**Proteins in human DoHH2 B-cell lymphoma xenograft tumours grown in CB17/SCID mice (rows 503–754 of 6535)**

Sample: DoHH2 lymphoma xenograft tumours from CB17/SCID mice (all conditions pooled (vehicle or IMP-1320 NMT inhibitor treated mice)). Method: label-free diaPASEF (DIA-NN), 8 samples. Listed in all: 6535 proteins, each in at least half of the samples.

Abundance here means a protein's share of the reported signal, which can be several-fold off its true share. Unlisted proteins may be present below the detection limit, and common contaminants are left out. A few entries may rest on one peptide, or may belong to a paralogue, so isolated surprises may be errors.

Gene name	Protein	Abundance (%)	Seen in
ACOT7	Cytosolic acyl coenzyme A thioester hydrolase	0.038	8/8
PDCD10	Programmed cell death protein 10	0.038	8/8
ARPC3	Actin-related protein 2/3 complex subunit 3	0.038	8/8
PAFAH1B1	Platelet-activating factor acetylhydrolase IB subunit beta	0.038	8/8
EEF1E1	Eukaryotic translation elongation factor 1 epsilon-1	0.038	8/8
FARSB	Phenylalanine--tRNA ligase beta subunit	0.038	8/8
LARP1	La-related protein 1	0.038	8/8
UBA2	SUMO-activating enzyme subunit 2	0.038	8/8
DLD	Dihydrolipoyl dehydrogenase, mitochondrial	0.037	8/8
AFG2A/PSMC5	ATPase family gene 2 protein homolog A	0.037	8/8
PLCG2	1-phosphatidylinositol 4,5-bisphosphate phosphodiesterase gamma-2	0.037	8/8
DDB1	DNA damage-binding protein 1	0.037	8/8
PSPC1	Paraspeckle component 1	0.037	8/8
HARS2/HARS1	Histidine--tRNA ligase, mitochondrial	0.037	8/8
RRM2	Ribonucleoside-diphosphate reductase subunit M2	0.037	8/8
SCP2	Sterol carrier protein 2	0.037	8/8
VPS35	Vacuolar protein sorting-associated protein 35	0.036	8/8
RPL38	Large ribosomal subunit protein eL38	0.036	8/8
GOT1	Aspartate aminotransferase, cytoplasmic	0.036	8/8
IDH1	Isocitrate dehydrogenase [NADP] cytoplasmic	0.036	8/8
NARS1	Asparagine--tRNA ligase, cytoplasmic	0.036	8/8
AIP	AH receptor-interacting protein	0.036	8/8
RAB1A/RAB1B	Ras-related protein Rab-1A	0.036	8/8
SAMHD1	Deoxynucleoside triphosphate triphosphohydrolase SAMHD1	0.036	8/8
EPRS1	Bifunctional glutamate/proline--tRNA ligase	0.036	8/8
PSMD6	26S proteasome non-ATPase regulatory subunit 6	0.036	8/8
COX17	Cytochrome c oxidase copper chaperone	0.036	8/8
RCC1	Regulator of chromosome condensation	0.036	8/8
H2AZ1/H2AZ2	Histone H2A.Z	0.036	8/8
RAB5C/RAB5B/RAB5A	Ras-related protein Rab-5C	0.036	8/8
ECHDC1	Ethylmalonyl-CoA decarboxylase	0.036	8/8
ADSL	Adenylosuccinate lyase	0.036	8/8
PTGES3	Prostaglandin E synthase 3	0.035	8/8
NPEPPS	Puromycin-sensitive aminopeptidase	0.035	8/8
MAGOH/MAGOHB	Protein mago nashi homolog	0.035	8/8
ZFR	Zinc finger RNA-binding protein	0.035	8/8
PSMB8	Proteasome subunit beta type-8	0.035	8/8
RTCB	RNA-splicing ligase RtcB homolog	0.035	8/8
CALU	Calumenin	0.035	8/8
LSM6	U6 snRNA-associated Sm-like protein LSm6	0.034	8/8
RCSD1	CapZ-interacting protein	0.034	8/8
ENSA/ARPP19	Alpha-endosulfine	0.034	8/8
NCKAP1L	Nck-associated protein 1-like	0.034	8/8
GNAS/GNAI2/GNAI3/…	Guanine nucleotide-binding protein G(s) subunit alpha isoforms short	0.034	8/8
ARMC10	Armadillo repeat-containing protein 10	0.034	8/8
AHNAK	Neuroblast differentiation-associated protein AHNAK	0.034	8/8
DTYMK	Thymidylate kinase	0.034	8/8
SKP1	S-phase kinase-associated protein 1	0.034	8/8
TXNDC17	Thioredoxin domain-containing protein 17	0.034	8/8
ADSS2	Adenylosuccinate synthetase isozyme 2	0.034	8/8
UBE2D3/UBE2D2	Ubiquitin-conjugating enzyme E2 D3	0.034	8/8
ENO2	Gamma-enolase	0.034	8/8
PDAP1	28 kDa heat- and acid-stable phosphoprotein	0.034	8/8
CLIC4	Chloride intracellular channel protein 4	0.034	8/8
PSMD3	26S proteasome non-ATPase regulatory subunit 3	0.034	8/8
ATP2A2/ATP2A1	Sarcoplasmic/endoplasmic reticulum calcium ATPase 2	0.034	8/8
JPT1	Jupiter microtubule associated homolog 1	0.033	8/8
GRHPR	Glyoxylate reductase/hydroxypyruvate reductase	0.033	8/8
PSAT1	Phosphoserine aminotransferase	0.033	8/8
CLTA	Clathrin light chain A	0.033	8/8
RDX	Radixin	0.033	8/8
LUM	Lumican	0.033	8/8
RPL39/RPL39P5	Large ribosomal subunit protein eL39	0.033	8/8
OSTF1	Osteoclast-stimulating factor 1	0.033	8/8
ABCE1	ATP-binding cassette sub-family E member 1	0.033	8/8
ISG20	Interferon-stimulated gene 20 kDa protein	0.033	8/8
SAR1B/SAR1A	Small COPII coat GTPase SAR1B	0.033	8/8
FARSA	Phenylalanine--tRNA ligase alpha subunit	0.033	8/8
MIOS	GATOR2 complex protein MIOS	0.033	8/8
TUBB2A	Tubulin beta-2A chain	0.033	8/8
SMCHD1	Structural maintenance of chromosomes flexible hinge domain-containing protein 1	0.033	8/8
SLC25A3	Solute carrier family 25 member 3	0.033	8/8
PFDN2	Prefoldin subunit 2	0.033	8/8
PSME3	Proteasome activator complex subunit 3	0.032	8/8
RPS27L	Ribosomal protein eS27-like	0.032	8/8
PYGM	Glycogen phosphorylase, muscle form	0.032	8/8
LONP1	Lon protease homolog, mitochondrial	0.032	8/8
EIF4A2	Eukaryotic initiation factor 4A-II	0.032	8/8
UBQLN4/UBQLN1	Ubiquilin-4	0.032	8/8
OTUB1	Ubiquitin thioesterase OTUB1	0.032	8/8
HPX	Hemopexin	0.032	8/8
SH3BGRL3	SH3 domain-binding glutamic acid-rich-like protein 3	0.032	8/8
HINT1	Adenosine 5'-monophosphoramidase HINT1	0.032	8/8
PDLIM1	PDZ and LIM domain protein 1	0.032	8/8
MCTS1	Malignant T-cell-amplified sequence 1	0.032	8/8
NAMPT	Nicotinamide phosphoribosyltransferase	0.031	8/8
HSD17B10	3-hydroxyacyl-CoA dehydrogenase type-2	0.031	8/8
LSM8	U6 snRNA-associated Sm-like protein LSm8	0.031	8/8
HMGN3/HMGN2	High mobility group nucleosome-binding domain-containing protein 3	0.031	8/8
MAP4	Microtubule-associated protein 4	0.031	8/8
GSTM2/GSTM5	Glutathione S-transferase Mu 2	0.031	8/8
CLNS1A	Methylosome subunit pICln	0.031	8/8
PSMD14	26S proteasome non-ATPase regulatory subunit 14	0.031	8/8
ESD	S-formylglutathione hydrolase	0.031	8/8
HARS1	Histidine--tRNA ligase, cytoplasmic	0.031	8/8
NSFL1C	NSFL1 cofactor p47	0.031	8/8
FKBP2	Peptidyl-prolyl cis-trans isomerase FKBP2	0.031	8/8
EIF3I	Eukaryotic translation initiation factor 3 subunit I	0.03	8/8
JPT2	Jupiter microtubule associated homolog 2	0.03	8/8
SRSF4/SRSF6/SRSF5	Serine/arginine-rich splicing factor 4	0.03	8/8
PFDN1	Prefoldin subunit 1	0.03	8/8
EIF2S1	Eukaryotic translation initiation factor 2 subunit 1	0.03	8/8
AMDHD2	N-acetylglucosamine-6-phosphate deacetylase	0.03	8/8
MKI67	Proliferation marker protein Ki-67	0.03	8/8
PSIP1	PC4 and SFRS1-interacting protein	0.03	8/8
EIF4B	Eukaryotic translation initiation factor 4B	0.03	8/8
PSMD2	26S proteasome non-ATPase regulatory subunit 2	0.03	8/8
DNMT1	DNA (cytosine-5)-methyltransferase 1	0.03	8/8
CCAR1	Cell division cycle and apoptosis regulator protein 1	0.03	8/8
ACAT2	Acetyl-CoA acetyltransferase, cytosolic	0.03	8/8
FLNA	Filamin-A	0.029	8/8
CBFB	Core-binding factor subunit beta	0.029	8/8
PCNP	PEST proteolytic signal-containing nuclear protein	0.029	8/8
RPA2	Replication protein A 32 kDa subunit	0.029	8/8
ACTL6A	Actin-like protein 6A	0.029	8/8
TNNT3	Troponin T, fast skeletal muscle	0.029	8/8
HNRNPA0	Heterogeneous nuclear ribonucleoprotein A0	0.029	8/8
ME2	NAD-dependent malic enzyme, mitochondrial	0.029	8/8
PAK2	Serine/threonine-protein kinase PAK 2	0.029	8/8
UBE2V1	Ubiquitin-conjugating enzyme E2 variant 1	0.029	8/8
C3	Complement C3	0.029	8/8
PPIH	Peptidyl-prolyl cis-trans isomerase H	0.029	8/8
PTPA	Serine/threonine-protein phosphatase 2A activator	0.029	8/8
PSMD13	26S proteasome non-ATPase regulatory subunit 13	0.029	8/8
FERMT3	Fermitin family homolog 3	0.028	8/8
SNX1/SNX2	Sorting nexin-1	0.028	8/8
PRPF19	Pre-mRNA-processing factor 19	0.028	8/8
HCFC1	Host cell factor 1	0.028	8/8
PFKP	ATP-dependent 6-phosphofructokinase, platelet type	0.028	8/8
EIF5	Eukaryotic translation initiation factor 5	0.028	8/8
ECH1	Delta(3,5)-Delta(2,4)-dienoyl-CoA isomerase, mitochondrial	0.028	8/8
RBIS	Ribosomal biogenesis factor	0.028	5/8
GABARAPL2	Gamma-aminobutyric acid receptor-associated protein-like 2	0.028	8/8
PARN	Poly(A)-specific ribonuclease PARN	0.028	8/8
LAMC1	Laminin subunit gamma-1	0.028	8/8
DDX5	Probable ATP-dependent RNA helicase DDX5	0.028	8/8
NAE1	NEDD8-activating enzyme E1 regulatory subunit	0.028	8/8
CCAR2	Cell cycle and apoptosis regulator protein 2	0.028	8/8
TSFM	Elongation factor Ts, mitochondrial	0.028	8/8
ATP6V1A	V-type proton ATPase catalytic subunit A	0.028	8/8
LSM4	U6 snRNA-associated Sm-like protein LSm4	0.028	8/8
FGB	Fibrinogen beta chain	0.028	8/8
PSMC5	26S proteasome regulatory subunit 8	0.027	8/8
DDX39B	Spliceosome RNA helicase DDX39B	0.027	8/8
PTMS	Parathymosin	0.027	8/8
ZNF622	Cytoplasmic 60S subunit biogenesis factor ZNF622	0.027	8/8
H2BC20P/H2BC19P	Putative histone H2B type 2-C	0.027	8/8
NUDC	Nuclear migration protein nudC	0.027	8/8
IDH3A	Isocitrate dehydrogenase [NAD] subunit alpha, mitochondrial	0.027	8/8
PTPN6	Tyrosine-protein phosphatase non-receptor type 6	0.027	8/8
EPS15	Epidermal growth factor receptor substrate 15	0.027	8/8
SF3A3	Splicing factor 3A subunit 3	0.027	8/8
RPS15	Small ribosomal subunit protein uS19	0.027	8/8
MRPL13	Large ribosomal subunit protein uL13m	0.027	8/8
PC	Pyruvate carboxylase, mitochondrial	0.027	8/8
CIRBP	Cold-inducible RNA-binding protein	0.027	8/8
KIF5B/KIF5C/KIF5A	Kinesin-1 heavy chain	0.027	8/8
CORO1B	Coronin-1B	0.027	8/8
PSMD4/PIPSL	26S proteasome non-ATPase regulatory subunit 4	0.027	8/8
PSMC4	26S proteasome regulatory subunit 6B	0.026	8/8
NANS	N-acetylneuraminate-9-phosphate synthase	0.026	8/8
BTF3	Transcription factor BTF3	0.026	8/8
MT-CO2	Cytochrome c oxidase subunit 2	0.026	8/8
RARS1	Arginine--tRNA ligase, cytoplasmic	0.026	8/8
PSMD12	26S proteasome non-ATPase regulatory subunit 12	0.026	8/8
LARS1	Leucine--tRNA ligase, cytoplasmic	0.026	8/8
RBX1	E3 ubiquitin-protein ligase RBX1	0.026	8/8
TARDBP	TAR DNA-binding protein 43	0.026	8/8
UCHL3	Ubiquitin carboxyl-terminal hydrolase isozyme L3	0.026	8/8
LAMB1	Laminin subunit beta-1	0.026	8/8
RAD23A	UV excision repair protein RAD23 homolog A	0.026	8/8
PHB1	Prohibitin 1	0.026	8/8
SF3B2	Splicing factor 3B subunit 2	0.026	8/8
SNRPD1	Small nuclear ribonucleoprotein Sm D1	0.026	8/8
MARS1	Methionine--tRNA ligase, cytoplasmic	0.026	8/8
RBM3	RNA-binding protein 3	0.026	8/8
NCF1/NCF1B	Neutrophil cytosol factor 1	0.026	8/8
TPP2	Tripeptidyl-peptidase 2	0.025	8/8
EIF2A	Eukaryotic translation initiation factor 2A	0.025	8/8
SSBP1	Single-stranded DNA-binding protein, mitochondrial	0.025	8/8
SF1	Splicing factor 1	0.025	8/8
IQGAP1/IQGAP2/IQGAP3	Ras GTPase-activating-like protein IQGAP1	0.025	8/8
TLK1	Serine/threonine-protein kinase tousled-like 1	0.025	8/8
TES	Testin	0.025	8/8
VARS1	Valine--tRNA ligase	0.025	8/8
NEDD8	Ubiquitin-like protein NEDD8	0.025	8/8
ACADS	Short-chain specific acyl-CoA dehydrogenase, mitochondrial	0.025	8/8
RAB14	Ras-related protein Rab-14	0.025	8/8
DCAF1	DDB1- and CUL4-associated factor 1	0.025	8/8
AIMP1	Aminoacyl tRNA synthase complex-interacting multifunctional protein 1	0.025	8/8
TST	Thiosulfate sulfurtransferase	0.025	8/8
PFKM	ATP-dependent 6-phosphofructokinase, muscle type	0.025	8/8
CA2	Carbonic anhydrase 2	0.025	8/8
EFHD2/EFHD1	EF-hand domain-containing protein D2	0.025	8/8
PAPSS1	Bifunctional 3'-phosphoadenosine 5'-phosphosulfate synthase 1	0.025	8/8
CARM1	Histone-arginine methyltransferase CARM1	0.025	8/8
NUDT21	Cleavage and polyadenylation specificity factor subunit 5	0.025	8/8
RPA3	Replication protein A 14 kDa subunit	0.025	8/8
PSMD8	26S proteasome non-ATPase regulatory subunit 8	0.025	8/8
CASP3	Caspase-3	0.025	8/8
EIF3J	Eukaryotic translation initiation factor 3 subunit J	0.025	8/8
DYNLRB1/DYNLRB2	Dynein light chain roadblock-type 1	0.025	8/8
PPP2R1A	Serine/threonine-protein phosphatase 2A 65 kDa regulatory subunit A alpha isoform	0.025	8/8
EHD1	EH domain-containing protein 1	0.025	8/8
SPTAN1	Spectrin alpha chain, non-erythrocytic 1	0.025	8/8
TXNL1	Thioredoxin-like protein 1	0.025	8/8
RCC2	Protein RCC2	0.024	8/8
ATP6V1B2/ATP6V1B1	V-type proton ATPase subunit B, brain isoform	0.024	8/8
METAP2	Methionine aminopeptidase 2	0.024	8/8
DDX1	ATP-dependent RNA helicase DDX1	0.024	8/8
EIF1AX/EIF1AY	Eukaryotic translation initiation factor 1A, X-chromosomal	0.024	8/8
UBXN1	UBX domain-containing protein 1	0.024	8/8
QARS1	Glutamine--tRNA ligase	0.024	8/8
IGF2BP3	Insulin-like growth factor 2 mRNA-binding protein 3	0.024	8/8
EIF3F	Eukaryotic translation initiation factor 3 subunit F	0.024	8/8
SGTA	Small glutamine-rich tetratricopeptide repeat-containing protein alpha	0.024	8/8
EIF2S2	Eukaryotic translation initiation factor 2 subunit 2	0.024	8/8
MTA2	Metastasis-associated protein MTA2	0.024	8/8
DNPH1	5-hydroxymethyl-dUMP N-hydrolase	0.024	8/8
VBP1	Prefoldin subunit 3	0.024	8/8
GRB2	Growth factor receptor-bound protein 2	0.024	8/8
VTA1	Vacuolar protein sorting-associated protein VTA1 homolog	0.024	8/8
CLPP	ATP-dependent Clp protease proteolytic subunit, mitochondrial	0.024	8/8
AIMP2	Aminoacyl tRNA synthase complex-interacting multifunctional protein 2	0.024	8/8
EIF3L	Eukaryotic translation initiation factor 3 subunit L	0.024	8/8
SRSF2	Serine/arginine-rich splicing factor 2	0.023	8/8
BOLA2	BolA-like protein 2	0.023	8/8
CHCHD2/CHCHD2P9	Coiled-coil-helix-coiled-coil-helix domain-containing protein 2	0.023	8/8
SDHA	Succinate dehydrogenase [ubiquinone] flavoprotein subunit, mitochondrial	0.023	8/8
ACADL	Long-chain specific acyl-CoA dehydrogenase, mitochondrial	0.023	8/8
VPS26A	Vacuolar protein sorting-associated protein 26A	0.023	8/8
ATP5F1D	ATP synthase F(1) complex subunit delta, mitochondrial	0.023	8/8
VRK1	Serine/threonine-protein kinase VRK1	0.023	8/8
GLUL	Glutamine synthetase	0.023	8/8
ALDH9A1	4-trimethylaminobutyraldehyde dehydrogenase	0.023	8/8
KPNA4/KPNA3	Importin subunit alpha-3	0.023	8/8
ADH5	Alcohol dehydrogenase class-3	0.023	8/8
EIF3K	Eukaryotic translation initiation factor 3 subunit K	0.023	8/8
DSTN	Destrin	0.023	8/8
SNRPGP15/SNRPG	Putative small nuclear ribonucleoprotein G-like protein 15	0.023	8/8
ELOC	Elongin-C	0.023	8/8
EDF1	Endothelial differentiation-related factor 1	0.023	8/8
SAE1	SUMO-activating enzyme subunit 1	0.023	8/8
LGALS3	Galectin-3	0.023	8/8
WDR77	Methylosome protein WDR77	0.023	8/8
ALDH18A1	Delta-1-pyrroline-5-carboxylate synthase	0.023	8/8
NUDCD1	NudC domain-containing protein 1	0.023	8/8
STRAP	Serine-threonine kinase receptor-associated protein	0.023	8/8
GATD3	Glutamine amidotransferase-like class 1 domain-containing protein 3, mitochondrial	0.023	8/8
PDCL3	Phosducin-like protein 3	0.023	8/8
KPNB1	Importin subunit beta-1	0.023	8/8
COPG1	Coatomer subunit gamma-1	0.022	8/8